# Delta(9)-fatty-acid desaturase fat-6 (fat-6), Caenorhabditis elegans

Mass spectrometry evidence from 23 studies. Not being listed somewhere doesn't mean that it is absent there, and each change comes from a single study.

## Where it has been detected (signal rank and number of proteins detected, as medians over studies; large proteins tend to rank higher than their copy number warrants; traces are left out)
  intestine	#250 of 2100 (1 study)
  L4 larva	#760 of 3800 (2 studies, 700 to 830)
  adult worm	#650 of 2100 (1 study)
  larva	#920 of 3300 (1 study)
  whole animal	#1200 of 4700 (4 studies, 1000 to 2700)
  young adult	#680 of 1100 (3 studies, 450 to 3200)
  gravid adult	#1400 of 3400 (1 study)
  whole organism	#1600 of 4500 (3 studies, 1500 to 2000)
  whole body	#2100 of 5100 (5 studies, 1000 to 3000)

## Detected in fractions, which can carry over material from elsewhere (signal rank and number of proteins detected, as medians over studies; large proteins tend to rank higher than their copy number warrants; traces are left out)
  L4 larva, mitochondria	#210 of 5900 (1 study)

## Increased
  L3 larvae (exiting dauer) vs dauer larvae — whole daf-2(e1370) mutant Caenorhabditis elegans larvae — quantified only in L3 larva (n=3)
  vhl-1(ok161) mutant vs wild type — young adult Caenorhabditis elegans worms — 2.4x (n=3)

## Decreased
  adult day 10 vs adult day 1 — single whole adult Caenorhabditis elegans worms — quantified only in Day 1 (n=10)
  adult day 5 vs adult day 1 — single whole adult Caenorhabditis elegans worms — quantified only in Day 1 (n=11)
  day 6 vs day 0, wild type — insoluble protein aggregates from Caenorhabditis elegans — quantified only in wt D0 (n=3)
  day 5 vs day 1 of adulthood, wild type — whole adult C. elegans worms — quantified only in WT day 1 (n=4)
  day 15 vs day 1 of adulthood, wild type — whole adult C. elegans worms — 2.4x (n=4)
  adult day 12 vs adult day 2, both control RNAi — whole adult Caenorhabditis elegans worms fed E. coli HT115 — 8.2x (n=5)
  metformin (100 mM) vs untreated, in wild-type worms — whole wild-type Caenorhabditis elegans worms grown on E. coli — 2.2x (n=3)

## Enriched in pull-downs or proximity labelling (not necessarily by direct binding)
  SUTU-7::TurboID pull-down in maco-1 mutant vs SEC-61.B TurboID control — streptavidin pull-downs of biotinylated proteins from whole L4/young adult Caenorhabditis elegans MP3 strain — 2.2x (n=3)

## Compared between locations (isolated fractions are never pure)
  gonad vs intestine, single-worm tissue — Caenorhabditis elegans — 58x lower (n=6)
  gonad vs intestine, tissue pooled from five worms — Caenorhabditis elegans — 99x lower (n=4)
  gonad vs intestine — Caenorhabditis elegans — quantified only in intestine (n=3)